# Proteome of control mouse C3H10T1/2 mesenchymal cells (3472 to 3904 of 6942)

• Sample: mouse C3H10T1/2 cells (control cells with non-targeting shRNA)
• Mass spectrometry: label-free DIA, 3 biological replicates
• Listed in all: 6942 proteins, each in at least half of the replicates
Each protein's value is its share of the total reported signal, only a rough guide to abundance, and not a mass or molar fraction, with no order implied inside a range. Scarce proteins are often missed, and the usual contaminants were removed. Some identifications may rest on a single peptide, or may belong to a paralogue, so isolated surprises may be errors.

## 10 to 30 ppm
Acy3 (N-acyl-aromatic-L-amino acid amidohydrolase (carboxylate-forming)) [Q91XE4]; Ada (Adenosine deaminase) [P03958]; Adam10 (Disintegrin and metalloproteinase domain-containing protein 10) [O35598]; Adgrv1/Ppl (Adhesion G-protein coupled receptor V1) [Q8VHN7]; Agap3 (Arf-GAP with GTPase, ANK repeat and PH domain-containing protein 3) [Q8VHH5]; Agfg2 (Arf-GAP domain and FG repeat-containing protein 2) [Q80WC7]; Ago1 (Protein argonaute-1) [Q8CJG1]; Agpat2 (1-acyl-sn-glycerol-3-phosphate acyltransferase beta) [Q8K3K7]; Ahr (Aryl hydrocarbon receptor) [P30561]; Aida (Axin interactor, dorsalization-associated protein) [Q8C4Q6]; Aifm2 (Ferroptosis suppressor protein 1) [Q8BUE4]; Akap10 (A-kinase anchor protein 10, mitochondrial) [O88845].
Akr1c18 (Aldo-keto reductase family 1 member C18) [Q8K023]; Alg11 (GDP-Man:Man(3)GlcNAc(2)-PP-Dol alpha-1,2-mannosyltransferase) [Q3TZM9]; Anapc10 (Anaphase-promoting complex subunit 10) [Q8K2H6]; Anapc5 (Anaphase-promoting complex subunit 5) [Q8BTZ4]; Ank3 (Ankyrin-3) [G5E8K5]; Ankrd46 (Ankyrin repeat domain-containing protein 46) [Q8BTZ5]; Ankrd52 (Serine/threonine-protein phosphatase 6 regulatory ankyrin repeat subunit C) [Q8BTI7]; Ano6 (Anoctamin-6) [Q6P9J9]; Apaf1 (Apoptotic protease-activating factor 1) [O88879]; Appl2 (DCC-interacting protein 13-beta) [Q8K3G9]; Arap1 (Arf-GAP with Rho-GAP domain, ANK repeat and PH domain-containing protein 1) [Q4LDD4]; Arfgap1 (ADP-ribosylation factor GTPase-activating protein 1) [Q9EPJ9].
Arhgef17 (Rho guanine nucleotide exchange factor 17) [Q80U35]; Arid2 (AT-rich interactive domain-containing protein 2) [E9Q7E2]; Aspa (Aspartoacylase) [Q8R3P0]; Asrgl1 (Isoaspartyl peptidase/L-asparaginase) [Q8C0M9]; Atf2 (Cyclic AMP-dependent transcription factor ATF-2) [P16951]; Atg12 (Ubiquitin-like protein ATG12) [Q9CQY1]; Atg2b (Autophagy-related protein 2 homolog B) [Q80XK6]; Atg7 (Ubiquitin-like modifier-activating enzyme ATG7) [Q9D906]; Atp6v0a2 (V-type proton ATPase 116 kDa subunit a 2) [P15920]; Atpaf1 (ATP synthase mitochondrial F1 complex assembly factor 1) [Q811I0]; Bcas3 (BCAS3 microtubule associated cell migration factor) [Q8CCN5]; Bckdhb (2-oxoisovalerate dehydrogenase subunit beta, mitochondrial) [Q6P3A8].
Bcl10 (B-cell lymphoma/leukemia 10) [Q9Z0H7]; Becn1 (Beclin-1) [O88597]; Birc2 (Baculoviral IAP repeat-containing protein 2) [Q62210]; Bloc1s4 (Biogenesis of lysosome-related organelles complex 1 subunit 4) [Q8VED2]; Bod1l (Biorientation of chromosomes in cell division protein 1-like 1) [E9Q6J5]; C1d (Nuclear nucleic acid-binding protein C1D) [O35473]; C1galt1c1 (C1GALT1-specific chaperone 1) [Q9JMG2]; Carmil1 (F-actin-uncapping protein LRRC16A) [Q6EDY6]; Cask (Peripheral plasma membrane protein CASK) [O70589]; Cbx3 (Chromobox protein homolog 3) [P23198]; Ccdc102a (Coiled-coil domain-containing protein 102A) [Q3TMW1]; Ccdc59 (Thyroid transcription factor 1-associated protein 26) [Q8R2N0].
Ccdc86 (Coiled-coil domain-containing protein 86) [Q9JJ89]; Ccdc88a (Girdin) [Q5SNZ0]; Ccdc9 (Coiled-coil domain-containing protein 9) [Q8VC31]; Ccn1 (CCN family member 1) [P18406]; Ccnb1 (G2/mitotic-specific cyclin-B1) [P24860]; Ccnt1 (Cyclin-T1) [Q9QWV9]; Cdc42ep2 (Cdc42 effector protein 2) [Q8JZX9]; Cdca2 (Cell division cycle-associated protein 2) [Q14B71]; Cdh2 (Cadherin-2) [P15116]; Cdk12 (Cyclin-dependent kinase 12) [Q14AX6]; Cdk18 (Cyclin-dependent kinase 18) [Q04899]; Cdk19 (Cyclin-dependent kinase 19) [Q8BWD8].
Cdk7 (Cyclin-dependent kinase 7) [Q03147]; Cdkal1 (Threonylcarbamoyladenosine tRNA methylthiotransferase) [Q91WE6]; Cdv3 (Protein CDV3) [Q4VAA2]; Cetn3 (Centrin-3) [O35648]; Chmp3 (Charged multivesicular body protein 3) [Q9CQ10]; Chuk (Inhibitor of nuclear factor kappa-B kinase subunit alpha) [Q60680]; Ciao1 (Probable cytosolic iron-sulfur protein assembly protein CIAO1) [Q99KN2]; Cit (Citron Rho-interacting kinase) [P49025]; Clpb (Mitochondrial disaggregase) [Q60649]; Clptm1l (Lipid scramblase CLPTM1L) [Q8BXA5]; Clta (Clathrin light chain A) [O08585]; Cnot2 (CCR4-NOT transcription complex subunit 2) [Q8C5L3].
Cnot7 (CCR4-NOT transcription complex subunit 7) [Q60809]; Cnpy4 (Protein canopy homolog 4) [Q8BQ47]; Cog2 (Conserved oligomeric Golgi complex subunit 2) [Q921L5]; Coil (Coilin) [Q5SU73]; Col5a2 (Collagen alpha-2(V) chain) [Q3U962]; Col6a2 (Collagen alpha-2(VI) chain) [Q02788]; Coq4 (Ubiquinone biosynthesis protein COQ4 homolog, mitochondrial) [Q8BGB8]; Coro7 (Coronin-7) [Q9D2V7]; Cp (Ceruloplasmin) [Q61147]; Crat (Carnitine O-acetyltransferase) [P47934]; Creg1 (Protein CREG1) [O88668]; Ctdp1 (RNA polymerase II subunit A C-terminal domain phosphatase) [Q7TSG2].
Ctu2 (Cytoplasmic tRNA 2-thiolation protein 2) [Q3U308]; Cwc22 (Pre-mRNA-splicing factor CWC22 homolog) [Q8C5N3]; Cyp4f3/Cyp4f14 (Cytochrome P450 4F3) [Q99N16]; Dclk2 (Serine/threonine-protein kinase DCLK2) [Q6PGN3]; Ddr2 (Discoidin domain-containing receptor 2) [Q62371]; Decr2 (Peroxisomal 2,4-dienoyl-CoA reductase [(3E)-enoyl-CoA-producing]) [Q9WV68]; Dennd1a (DENN domain-containing protein 1A) [Q8K382]; Dera (Deoxyribose-phosphate aldolase) [Q91YP3]; Dffa (DNA fragmentation factor subunit alpha) [O54786]; Dgat1 (Diacylglycerol O-acyltransferase 1) [Q9Z2A7]; Dhrs7 (Dehydrogenase/reductase SDR family member 7) [Q9CXR1]; Dhrs7b (Dehydrogenase/reductase SDR family member 7B) [Q99J47].
Dhx33 (ATP-dependent RNA helicase DHX33) [Q80VY9]; Dip2a (Disco-interacting protein 2 homolog A) [Q8BWT5]; Dip2b (Disco-interacting protein 2 homolog B) [Q3UH60]; Dnajc17 (DnaJ homolog subfamily C member 17) [Q91WT4]; Dnmbp (Dynamin-binding protein) [Q6TXD4]; Dock11 (Dedicator of cytokinesis protein 11) [A2AF47]; Dtnbp1 (Dysbindin) [Q91WZ8]; Dtx3l (E3 ubiquitin-protein ligase DTX3L) [Q3UIR3]; Dus3l (tRNA-dihydrouridine(47) synthase [NAD(P)(+)]-like) [Q91XI1]; Dusp12 (Dual specificity protein phosphatase 12) [Q9D0T2]; Dxo (Decapping and exoribonuclease protein) [O70348]; Echdc2 (Enoyl-CoA hydratase domain-containing protein 2, mitochondrial) [Q3TLP5].
Ecsit (Evolutionarily conserved signaling intermediate in Toll pathway, mitochondrial) [Q9QZH6]; Efr3a (Protein EFR3 homolog A) [Q8BG67]; Ei24 (Etoposide-induced protein 2.4) [Q61070]; Elp5 (Elongator complex protein 5) [Q99L85]; Emp3 (Epithelial membrane protein 3) [O35912]; Epn2 (Epsin-2) [Q8CHU3]; Eral1 (GTPase Era, mitochondrial) [Q9CZU4]; Erbin (Erbin) [Q80TH2]; Ercc3 (General transcription and DNA repair factor IIH helicase/translocase subunit XPB) [P49135]; Ergic2 (Endoplasmic reticulum-Golgi intermediate compartment protein 2) [Q9CR89]; Extl2 (Exostosin-like 2) [Q9ES89]; Fam234a (Protein FAM234A) [Q8C0Z1].
Fbln2 (Fibulin-2) [P37889]; Fbxo30 (F-box only protein 30) [Q8BJL1]; Fdft1 (Squalene synthase) [P53798]; Fhip2b (FHF complex subunit HOOK-interacting protein 2B) [Q80YR2]; Fkbp15 (FK506-binding protein 15) [Q6P9Q6]; Fn3krp (Ketosamine-3-kinase) [Q8K274]; Fnbp1 (Formin-binding protein 1) [Q80TY0]; Fnbp1l (Formin-binding protein 1-like) [Q8K012]; Foxc1 (Forkhead box protein C1) [Q61572]; Foxk2 (Forkhead box protein K2) [Q3UCQ1]; Fuca1 (Tissue alpha-L-fucosidase) [Q99LJ1]; Fyco1 (FYVE and coiled-coil domain-containing protein 1) [Q8VDC1].
Gatd1 (Glutamine amidotransferase-like class 1 domain-containing protein 1) [Q8BFQ8]; Gdap2 (Ganglioside-induced differentiation-associated protein 2) [Q9DBL2]; Gdpd1 (Lysophospholipase D GDPD1) [Q9CRY7]; Gemin2 (Gem-associated protein 2) [Q9CQQ4]; Gemin6 (Gem-associated protein 6) [Q9CX53]; Gga3 (ADP-ribosylation factor-binding protein GGA3) [Q8BMI3]; Git2 (ARF GTPase-activating protein GIT2) [Q9JLQ2]; Gle1 (mRNA export factor GLE1) [Q8R322]; Gmeb1 (Glucocorticoid modulatory element-binding protein 1) [Q9JL60]; Gmeb2 (Glucocorticoid modulatory element-binding protein 2) [P58929]; Gmfb/Gmfg (Glia maturation factor beta) [Q9CQI3]; Gmnn (Geminin) [O88513].
Gnaq (Guanine nucleotide-binding protein G(q) subunit alpha) [P21279]; Gpatch11 (G patch domain-containing protein 11) [Q3UFS4]; Gpkow (G-patch domain and KOW motifs-containing protein) [Q56A08]; Gpsm1 (G-protein-signaling modulator 1) [Q6IR34]; Grn (Progranulin) [P28798]; Gtf2a1 (Transcription initiation factor IIA subunit 1) [Q99PM3]; Gtf2e1 (General transcription factor IIE subunit 1) [Q9D0D5]; Gvin1 (Interferon-induced very large GTPase 1) [Q80SU7]; Hars2 (Histidine--tRNA ligase, mitochondrial) [Q99KK9]; Haus2 (HAUS augmin-like complex subunit 2) [Q9CQS9]; Haus8 (HAUS augmin-like complex subunit 8) [Q99L00]; Hax1 (HCLS1-associated protein X-1) [O35387].
Hccs (Holocytochrome c-type synthase) [P53702]; Hdac1 (Histone deacetylase 1) [O09106]; Hgsnat (Heparan-alpha-glucosaminide N-acetyltransferase) [Q3UDW8]; Hikeshi (Protein Hikeshi) [Q9DD02]; Hmmr (Hyaluronan mediated motility receptor) [Q00547]; Homer3 (Homer protein homolog 3) [Q99JP6]; Hsd11b1 (11-beta-hydroxysteroid dehydrogenase 1) [P50172]; Hsd17b8 ((3R)-3-hydroxyacyl-CoA dehydrogenase) [P50171]; Hykk (Hydroxylysine kinase) [Q5U5V2]; Igf1r (Insulin-like growth factor 1 receptor) [Q60751]; Igtp (Immunity-related GTPase family M protein 3) [Q9DCE9]; Ilrun (Protein ILRUN) [Q3TT38].
Ints14 (Integrator complex subunit 14) [Q8R3P6]; Ints8 (Integrator complex subunit 8) [Q80V86]; Irs1 (Insulin receptor substrate 1) [P35569]; Isca1 (Iron-sulfur cluster assembly 1 homolog, mitochondrial) [Q9D924]; Itgb6 (Integrin beta-6) [Q9Z0T9]; Itprid2 (Protein ITPRID2) [Q922B9]; Itprip (Inositol 1,4,5-trisphosphate receptor-interacting protein) [Q3TNL8]; Itpripl2 (Inositol 1,4,5-trisphosphate receptor-interacting protein-like 2) [Q3UV16]; Iws1 (Protein IWS1 homolog) [Q8C1D8]; Kat7 (Histone acetyltransferase KAT7) [Q5SVQ0]; Keap1 (Kelch-like ECH-associated protein 1) [Q9Z2X8]; Kif20a (Kinesin-like protein KIF20A) [P97329].
Kif3a (Kinesin-like protein KIF3A) [P28741]; Kifap3 (Kinesin-associated protein 3) [P70188]; Kin (DNA/RNA-binding protein KIN17) [Q8K339]; Knop1 (Lysine-rich nucleolar protein 1) [Q9Z2Q2]; Lage3 (EKC/KEOPS complex subunit Lage3) [Q9CR70]; Lamc1 (Laminin subunit gamma-1) [P02468]; Lancl2 (LanC-like protein 2) [Q9JJK2]; Lats1 (Serine/threonine-protein kinase LATS1) [Q8BYR2]; Ldb3 (LIM domain-binding protein 3) [Q9JKS4]; Ldlr (Low-density lipoprotein receptor) [P35951]; Lgals9 (Galectin-9) [O08573]; Lman2l (VIP36-like protein) [P59481].
Lrrc58 (Leucine-rich repeat-containing protein 58) [Q3UGP9]; Lrrc8c (Volume-regulated anion channel subunit LRRC8C) [Q8R502]; Lyar (Cell growth-regulating nucleolar protein) [Q08288]; Lztfl1 (Leucine zipper transcription factor-like protein 1) [Q9JHQ5]; Maea (E3 ubiquitin-protein transferase MAEA) [Q4VC33]; Maip1 (m-AAA protease-interacting protein 1, mitochondrial) [Q8BHE8]; Map2k7 (Dual specificity mitogen-activated protein kinase kinase 7) [Q8CE90]; Map3k2/Map3k3 (Mitogen-activated protein kinase kinase kinase 2) [Q61083]; Mapk6/Mapk4 (Mitogen-activated protein kinase 6) [Q61532]; Mapkapk2 (MAP kinase-activated protein kinase 2) [P49138]; Mast4 (Microtubule-associated serine/threonine-protein kinase 4) [Q811L6]; Meak7 (MTOR-associated protein MEAK7) [Q8K0P3].
Med14 (Mediator of RNA polymerase II transcription subunit 14) [A2ABV5]; Med22 (Mediator of RNA polymerase II transcription subunit 22) [Q62276]; Med27 (Mediator of RNA polymerase II transcription subunit 27) [Q9DB40]; Mettl1 (tRNA (guanine-N(7)-)-methyltransferase) [Q9Z120]; Mettl3 (N(6)-adenosine-methyltransferase catalytic subunit METTL3) [Q8C3P7]; Mgmt (Methylated-DNA--protein-cysteine methyltransferase) [P26187]; Mical2 ([F-actin]-monooxygenase MICAL2) [Q8BML1]; Micos13 (MICOS complex subunit MIC13) [Q8R404]; Mid1/Mid2 (E3 ubiquitin-protein ligase Midline-1) [O70583]; Mios (GATOR2 complex protein MIOS) [Q8VE19]; Mocs2 (Molybdopterin synthase catalytic subunit) [Q9Z223]; Mrm3 (rRNA methyltransferase 3, mitochondrial) [Q5ND52].
Mrpl27 (Large ribosomal subunit protein bL27m) [Q99N92]; Mrpl33 (Large ribosomal subunit protein bL33m) [Q9CQP0]; Mrpl41 (Large ribosomal subunit protein mL41) [Q9CQN7]; Mrps31 (Small ribosomal subunit protein mS31) [Q61733]; Mrps34 (Small ribosomal subunit protein mS34) [Q9JIK9]; Mrtfa/Myocd (Myocardin-related transcription factor A) [Q8K4J6]; Msi2 (RNA-binding protein Musashi homolog 2) [Q920Q6]; Msmo1 (Methylsterol monooxygenase 1) [Q9CRA4]; Mycbp2 (E3 ubiquitin-protein ligase MYCBP2) [Q7TPH6]; Naf1 (H/ACA ribonucleoprotein complex non-core subunit NAF1) [Q3UMQ8]; Nat9 (Alpha/beta-tubulin-N-acetyltransferase 9) [Q3UG98]; Ncapd3 (Condensin-2 complex subunit D3) [Q6ZQK0].
Ncapg2 (Condensin-2 complex subunit G2) [Q6DFV1]; Nde1 (Nuclear distribution protein nudE homolog 1) [Q9CZA6]; Ndufa12 (NADH dehydrogenase [ubiquinone] 1 alpha subcomplex subunit 12) [Q7TMF3]; Ndufs5 (NADH dehydrogenase [ubiquinone] iron-sulfur protein 5) [Q99LY9]; Ndufs6 (NADH dehydrogenase [ubiquinone] iron-sulfur protein 6, mitochondrial) [P52503]; Nelfb (Negative elongation factor B) [Q8C4Y3]; Nemp1 (Nuclear envelope integral membrane protein 1) [Q6ZQE4]; Nenf (Neudesin) [Q9CQ45]; Nfic (Nuclear factor 1 C-type) [P70255]; Nfx1 (Transcriptional repressor NF-X1) [B1AY10]; Ngrn (Neugrin) [Q99KS2]; Nhlrc3 (NHL repeat-containing protein 3) [Q8CCH2].
Nipsnap2 (Protein NipSnap homolog 2) [O55126]; Nit1 (Deaminated glutathione amidase) [Q8VDK1]; Nme7 (Nucleoside diphosphate kinase homolog 7) [Q9QXL8]; Nmi (N-myc-interactor) [O35309]; Nprl3 (GATOR1 complex protein NPRL3) [Q8VIJ8]; Nradd (Death domain-containing membrane protein NRADD) [Q8CJ26]; Nrbf2 (Nuclear receptor-binding factor 2) [Q8VCQ3]; Nsd3 (Histone-lysine N-methyltransferase NSD3) [Q6P2L6]; Nsmce1 (Non-structural maintenance of chromosomes element 1 homolog) [Q9D720]; Nubp2 (Cytosolic Fe-S cluster assembly factor NUBP2) [Q9R061]; Nubpl (Iron-sulfur cluster transfer protein NUBPL) [Q9CWD8]; Nxn (Nucleoredoxin) [P97346].
Oas1a (2'-5'-oligoadenylate synthase 1A) [P11928]; Oas2 (2'-5'-oligoadenylate synthase 2) [E9Q9A9]; Orc5 (Origin recognition complex subunit 5) [Q9WUV0]; Otud7b (OTU domain-containing protein 7B) [B2RUR8]; Pak4 (Serine/threonine-protein kinase PAK 4) [Q8BTW9]; Pank4 (4'-phosphopantetheine phosphatase) [Q80YV4]; Pard3 (Partitioning defective 3 homolog) [Q99NH2]; Patl1 (Protein PAT1 homolog 1) [Q3TC46]; Pdcd2l (Programmed cell death protein 2-like) [Q8C5N5]; Pdp1 ([Pyruvate dehydrogenase [acetyl-transferring]]-phosphatase 1, mitochondrial) [Q3UV70]; Phactr4 (Phosphatase and actin regulator 4) [Q501J7]; Phkb (Phosphorylase b kinase regulatory subunit beta) [Q7TSH2].
Pikfyve (1-phosphatidylinositol 3-phosphate 5-kinase) [Q9Z1T6]; Pithd1 (PITH domain-containing protein 1) [Q8BWR2]; Pitpnm1 (Membrane-associated phosphatidylinositol transfer protein 1) [O35954]; Pla2g15 (Lysosomal phospholipase A and acyltransferase) [Q8VEB4]; Plekhf1 (Pleckstrin homology domain-containing family F member 1) [Q3TB82]; Poglut3 (Protein O-glucosyltransferase 3) [G5E897]; Polr3h (DNA-directed RNA polymerase III subunit RPC8) [Q9D2C6]; Ppip5k2 (Inositol hexakisphosphate and diphosphoinositol-pentakisphosphate kinase 2) [Q6ZQB6]; Ppm1l (Protein phosphatase 1L) [Q8BHN0]; Ppox (Protoporphyrinogen oxidase) [P51175]; Ppp1r10 (Serine/threonine-protein phosphatase 1 regulatory subunit 10) [Q80W00]; Ppp1r2 (Protein phosphatase inhibitor 2) [Q9DCL8].
Ppp2r5a (Serine/threonine-protein phosphatase 2A 56 kDa regulatory subunit alpha isoform) [Q6PD03]; Psmb9 (Proteasome subunit beta type-9) [P28076]; Psmd10 (26S proteasome non-ATPase regulatory subunit 10) [Q9Z2X2]; Psrc1 (Proline/serine-rich coiled-coil protein 1) [Q9D0P7]; Ptgr3 (Prostaglandin reductase-3) [Q8BGC4]; Ptpn14 (Tyrosine-protein phosphatase non-receptor type 14) [Q62130]; Ptprk (Receptor-type tyrosine-protein phosphatase kappa) [P35822]; Pum1 (Pumilio homolog 1) [Q80U78]; Pusl1 (tRNA pseudouridine synthase-like 1) [A2ADA5]; Pycr1 (Pyrroline-5-carboxylate reductase 1, mitochondrial) [Q922W5]; Pyroxd1 (Pyridine nucleotide-disulfide oxidoreductase domain-containing protein 1) [Q3TMV7]; Q80X32 (UPF0461 protein C5orf24 homolog).
Qrich1 (Transcriptional regulator QRICH1) [Q3UA37]; Qtrt1 (Queuine tRNA-ribosyltransferase catalytic subunit 1) [Q9JMA2]; Rab5b (Ras-related protein Rab-5B) [P61021]; Rabep2 (Rab GTPase-binding effector protein 2) [Q91WG2]; Rabepk (Rab9 effector protein with kelch motifs) [Q8VCH5]; Rabgef1 (Rab5 GDP/GTP exchange factor) [Q9JM13]; Rabl3 (Rab-like protein 3) [Q9D4V7]; Rabl6 (Rab-like protein 6) [Q5U3K5]; Rad18 (E3 ubiquitin-protein ligase RAD18) [Q9QXK2]; Raf1 (RAF proto-oncogene serine/threonine-protein kinase) [Q99N57]; Ralbp1 (RalA-binding protein 1) [Q62172]; Rara/Rarg (Retinoic acid receptor alpha) [P11416].
Rbbp6 (E3 ubiquitin-protein ligase RBBP6) [P97868]; Rbck1 (RanBP-type and C3HC4-type zinc finger-containing protein 1) [Q9WUB0]; Rcbtb2 (RCC1 and BTB domain-containing protein 2) [Q99LJ7]; Rcor1 (REST corepressor 1) [Q8CFE3]; Rdh13 (Retinol dehydrogenase 13) [Q8CEE7]; Reep4 (Receptor expression-enhancing protein 4) [Q8K072]; Retreg3 (Reticulophagy regulator 3) [Q9CQV4]; Rictor (Rapamycin-insensitive companion of mTOR) [Q6QI06]; Riox1 (Ribosomal oxygenase 1) [Q9JJF3]; Ripor1 (Rho family-interacting cell polarization regulator 1) [Q68FE6]; Rps29 (Small ribosomal subunit protein uS14) [P62274]; Rps6kb2 (Ribosomal protein S6 kinase beta-2) [Q9Z1M4].
Rtp4 (Receptor-transporting protein 4) [Q9ER80]; Sap130 (Histone deacetylase complex subunit SAP130) [Q8BIH0]; Scfd2 (Sec1 family domain-containing protein 2) [Q8BTY8]; Sec61a2 (Protein transport protein Sec61 subunit alpha isoform 2) [Q9JLR1]; Sel1l (Protein sel-1 homolog 1) [Q9Z2G6]; Selenot (Thioredoxin reductase-like selenoprotein T) [P62342]; Sephs2 (Selenide, water dikinase 2) [P97364]; Serpine1 (Plasminogen activator inhibitor 1) [P22777]; Setdb1 (Histone-lysine N-methyltransferase SETDB1) [O88974]; Sgpl1 (Sphingosine-1-phosphate lyase 1) [Q8R0X7]; Sirpa (Tyrosine-protein phosphatase non-receptor type substrate 1) [P97797]; Siva1 (Apoptosis regulatory protein Siva) [O54926].
Slc20a2 (Sodium-dependent phosphate transporter 2) [Q80UP8]; Slc25a13 (Electrogenic aspartate/glutamate antiporter SLC25A13, mitochondrial) [Q9QXX4]; Slc27a4 (Long-chain fatty acid transport protein 4) [Q91VE0]; Slc35c1 (GDP-fucose transporter 1) [Q8BLX4]; Slc7a1 (High affinity cationic amino acid transporter 1) [Q09143]; Slirp (SRA stem-loop-interacting RNA-binding protein, mitochondrial) [Q9D8T7]; Slmap (Sarcolemmal membrane-associated protein) [Q3URD3]; Smarca2 (SWI/SNF-related matrix-associated actin-dependent regulator of chromatin subfamily A member 2) [Q6DIC0]; Smarcad1 (SWI/SNF-related matrix-associated actin-dependent regulator of chromatin subfamily A containing DEAD/H box 1) [Q04692]; Smc5 (Structural maintenance of chromosomes protein 5) [Q8CG46]; Smug1 (Single-strand selective monofunctional uracil DNA glycosylase) [Q6P5C5]; Smurf2 (E3 ubiquitin-protein ligase SMURF2) [A2A5Z6].
Snx15 (Sorting nexin-15) [Q91WE1]; Snx8 (Sorting nexin-8) [Q8CFD4]; Sowahc (Ankyrin repeat domain-containing protein SOWAHC) [Q8C0J6]; Sp100 (Nuclear autoantigen Sp-100) [O35892]; Spart (Spartin) [Q8R1X6]; Spast (Spastin) [Q9QYY8]; Sptlc1 (Serine palmitoyltransferase 1) [O35704]; Srfbp1 (Serum response factor-binding protein 1) [Q9CZ91]; St3gal2 (CMP-N-acetylneuraminate-beta-galactosamide-alpha-2,3-sialyltransferase 2) [Q11204]; Stambp (STAM-binding protein) [Q9CQ26]; Steap2 (Metalloreductase STEAP2) [Q8BWB6]; Stoml2 (Stomatin-like protein 2, mitochondrial) [Q99JB2].
Ston1 (Stonin-1) [Q8CDJ8]; Strip1/Strip2 (Striatin-interacting protein 1) [Q8C079]; Sufu (Suppressor of fused homolog) [Q9Z0P7]; Sumf2 (Inactive C-alpha-formylglycine-generating enzyme 2) [Q8BPG6]; Supv3l1 (ATP-dependent RNA helicase SUPV3L1, mitochondrial) [Q80YD1]; Syk (Tyrosine-protein kinase SYK) [P48025]; Synj1 (Synaptojanin-1) [Q8CHC4]; Szrd1 (SUZ RNA-binding domain-containing) [Q6NXN1]; Tacc2 (Transforming acidic coiled-coil-containing protein 2) [Q9JJG0]; Tacc3 (Transforming acidic coiled-coil-containing protein 3) [Q9JJ11]; Tanc1 (Protein TANC1) [Q0VGY8]; Taok3 (Serine/threonine-protein kinase TAO3) [Q8BYC6].
Tap1 (Antigen peptide transporter 1) [P21958]; Tapbpl (Tapasin-related protein) [Q8VD31]; Tax1bp1 (Tax1-binding protein 1 homolog) [Q3UKC1]; Tbc1d1 (TBC1 domain family member 1) [Q60949]; Telo2 (Telomere length regulation protein TEL2 homolog) [Q9DC40]; Tent4b (Terminal nucleotidyltransferase 4B) [Q68ED3]; Tgs1 (Trimethylguanosine synthase) [Q923W1]; Thbd (Thrombomodulin) [P15306]; Timeless (Protein timeless homolog) [Q9R1X4]; Tln2 (Talin-2) [Q71LX4]; Tma7 (Translation machinery-associated protein 7) [Q8K003]; Tmed3 (Transmembrane emp24 domain-containing protein 3) [Q78IS1].
Tmem123 (Porimin) [Q91Z22]; Tmem230 (Transmembrane protein 230) [Q8CIB6]; Tmem263 (Transmembrane protein 263) [Q9DAM7]; Tmem30a (Cell cycle control protein 50A) [Q8VEK0]; Tnip1 (TNFAIP3-interacting protein 1) [Q9WUU8]; Tnrc6b (Trinucleotide repeat-containing gene 6B protein) [Q8BKI2]; Tns1 (Tensin-1) [E9Q0S6]; Tor1a (Torsin-1A) [Q9ER39]; Tox4 (TOX high mobility group box family member 4) [Q8BU11]; Traf2 (TNF receptor-associated factor 2) [P39429]; Tram1 (Translocating chain-associated membrane protein 1) [Q91V04]; Trappc11 (Trafficking protein particle complex subunit 11) [B2RXC1].
Trappc12 (Trafficking protein particle complex subunit 12) [Q8K2L8]; Trappc13 (Trafficking protein particle complex subunit 13) [Q3TIR1]; Trim27 (Zinc finger protein RFP) [Q62158]; Trip4 (Activating signal cointegrator 1) [Q9QXN3]; Trmt61a (tRNA (adenine(58)-N(1))-methyltransferase catalytic subunit TRMT61A) [Q80XC2]; Trrap (Transformation/transcription domain-associated protein) [Q80YV3]; Tsc2 (Tuberin) [Q61037]; Tsen15 (tRNA-splicing endonuclease subunit Sen15) [Q8R3W5]; Tsn (Translin) [Q62348]; Ttl (Tubulin--tyrosine ligase) [P38585]; Tyw1 (S-adenosyl-L-methionine-dependent tRNA 4-demethylwyosine synthase TYW1) [Q8BJM7]; Tyw5 (tRNA wybutosine-synthesizing protein 5) [A2RSX7].
Ubac2 (Ubiquitin-associated domain-containing protein 2) [Q8R1K1]; Ube2c (Ubiquitin-conjugating enzyme E2 C) [Q9D1C1]; Uhrf2 (E3 ubiquitin-protein ligase UHRF2) [Q7TMI3]; Upf2 (Regulator of nonsense transcripts 2) [A2AT37]; Uqcrh (Cytochrome b-c1 complex subunit 6, mitochondrial) [P99028]; Urb1 (Nucleolar pre-ribosomal-associated protein 1) [Q571H0]; Usf1/Usf2 (Upstream stimulatory factor 1) [Q61069]; Usp16 (Ubiquitin carboxyl-terminal hydrolase 16) [Q99LG0]; Usp24 (Ubiquitin carboxyl-terminal hydrolase 24) [B1AY13]; Uxt (Protein UXT) [Q9WTZ0]; Vcam1 (Vascular cell adhesion protein 1) [P29533]; Vipas39 (Spermatogenesis-defective protein 39 homolog) [Q8BGQ1].
Vps33b (Vacuolar protein sorting-associated protein 33B) [P59016]; Wapl (Wings apart-like protein homolog) [Q65Z40]; Wars2 (Tryptophan--tRNA ligase, mitochondrial) [Q9CYK1]; Wdfy2 (WD repeat and FYVE domain-containing protein 2) [Q8BUB4]; Wdr45b (WD repeat domain phosphoinositide-interacting protein 3) [Q9CR39]; Wdr54 (WD repeat-containing protein 54) [Q9R0D8]; Wdr55 (WD repeat-containing protein 55) [Q9CX97]; Wdr91 (WD repeat-containing protein 91) [Q7TMQ7]; Wipf1 (WAS/WASL-interacting protein family member 1) [Q8K1I7]; Wiz (Protein Wiz) [O88286]; Xrcc4 (DNA repair protein XRCC4) [Q924T3]; Xxylt1 (Xyloside xylosyltransferase 1) [Q3U4G3].
Ybx1 (Y-box-binding protein 1) [P62960]; Yes1 (Tyrosine-protein kinase Yes) [Q04736]; Ythdf1/Ythdf3/Ythdf2 (YTH domain-containing family protein 1) [P59326]; Zc3h13 (Zinc finger CCCH domain-containing protein 13) [E9Q784]; Zc3h18 (Zinc finger CCCH domain-containing protein 18) [Q0P678]; Zfand6 (AN1-type zinc finger protein 6) [Q9DCH6]; Zfpm2 (Zinc finger protein ZFPM2) [Q8CCH7]; Zftraf1 (Zinc finger TRAF-type-containing protein 1) [P0DW87]; Zfyve16 (Zinc finger FYVE domain-containing protein 16) [Q80U44]; Zmiz1/Zmiz2 (Zinc finger MIZ domain-containing protein 1) [Q6P1E1]; Znf148 (Zinc finger protein 148) [Q61624]; Znf385a (Zinc finger protein 385A) [Q8VD12].
Zwint (Outer kinetochore KNL1 complex subunit ZWINT) [Q9CQU5].